ZEAMMB73_Zm00001d047799, Heat shock 70 kDa protein 5, Zea mays [A0A1D6PDJ3]

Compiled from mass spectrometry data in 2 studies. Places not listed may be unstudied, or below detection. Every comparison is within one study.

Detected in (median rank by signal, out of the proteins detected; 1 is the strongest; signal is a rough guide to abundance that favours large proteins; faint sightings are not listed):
  embryo; #140 of 1700 (1 study)
  callus; #260 of 1400 (1 study)
  root; #1300 of 2200 (1 study)